Ferulic acid sulfate

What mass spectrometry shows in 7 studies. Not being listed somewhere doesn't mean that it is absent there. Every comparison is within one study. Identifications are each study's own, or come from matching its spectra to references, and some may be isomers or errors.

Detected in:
- blood plasma (Homo sapiens)	3 studies
- blood serum (Canis lupus familiaris)	2 studies
- breast milk (Homo sapiens)	1 study
- flag leaf (Triticum aestivum)	1 study

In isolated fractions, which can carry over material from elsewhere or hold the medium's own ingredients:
- breast milk, fat fraction (Homo sapiens)	1 study
- breast milk, skim fraction (Homo sapiens)	1 study

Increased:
- blood plasma of healthy young women; cranberry juice vs baseline: 19-fold (n=17)
- blood plasma of healthy young women; cranberry juice vs apple juice: 13-fold (n=17)